== Sus scrofa NP_001254623.2 (ceruloplasmin precursor) ==

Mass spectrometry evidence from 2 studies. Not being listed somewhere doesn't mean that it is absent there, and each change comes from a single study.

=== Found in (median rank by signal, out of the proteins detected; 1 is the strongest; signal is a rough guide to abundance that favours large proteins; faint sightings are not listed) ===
• skeletal muscle — #540 of 1800 (2 studies, 310 to 780)
• heart — #480 of 1300 (2 studies, 360 to 600)
• triceps brachii muscle — #650 of 950 (1 study)
• skeletal muscle (thigh) — #1000 of 1700 (1 study)
• skeletal muscle (upper arm) — #1000 of 1600 (1 study)

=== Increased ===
• skeletal muscle of domestic pigs | DMD exon 52 deletion vs wild type, 4 months old | 3.7x (n=4)